Grk1, Rhodopsin kinase GRK1 in Mus musculus [Q9WVL4]

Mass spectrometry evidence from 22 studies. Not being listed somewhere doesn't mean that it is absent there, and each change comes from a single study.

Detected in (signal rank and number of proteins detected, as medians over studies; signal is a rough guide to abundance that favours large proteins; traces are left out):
retina	rank 160 of 3000 (16 studies, middle half 140 to 240)
neural retina	rank 260 of 6200 (2 studies, 120 to 400)
cone photoreceptors	rank 140 of 1100 (1 study)
rod photoreceptors	rank 580 of 1100 (1 study)

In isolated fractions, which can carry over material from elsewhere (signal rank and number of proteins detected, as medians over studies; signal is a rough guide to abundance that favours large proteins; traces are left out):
retina photoreceptor segments, photoreceptor segments	rank 22 of 3000 (1 study)
retina, membranes	rank 76 of 2600 (2 studies, 72 to 80)
retina outer nuclear layer, outer nuclear layer	rank 210 of 3200 (1 study)

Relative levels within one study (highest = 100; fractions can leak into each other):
cone photoreceptors 100, retina 22, rod photoreceptors 18

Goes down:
AdipoR1 knockout vs wild type — neural retina of mice — 2x (n=6)
Rho P23H/WT retinitis pigmentosa model vs wild type — retinas of adult C57BL/6J mice — 1.7x (n=8)
rd10 retinal degeneration vs wild type, both dark-reared — retina of dark-reared C57BL/6J mice at about postnatal day 37 — 2.3x (n=4)
rd10 retinal degeneration vs wild type — retinas of young adult C57BL/6J mice raised in the dark until P28 then in cyclic light — 57x (n=6)
Oat knockout vs heterozygous — retina of Oat mutant mouse line — 1.8x (n=4)

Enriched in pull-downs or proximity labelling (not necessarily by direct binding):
wild-type Cplx4 peptide pull-down vs SNARE-binding-deficient mutant Cplx4 peptide pull-down — Cplx4 peptide affinity purifications from detergent extracts of adult mouse retina — 2.4x (n=6, technical repeats)

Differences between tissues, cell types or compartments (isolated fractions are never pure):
outer nuclear layer vs photoreceptor segments, in control mice — Mus musculus — 11x lower (n=6)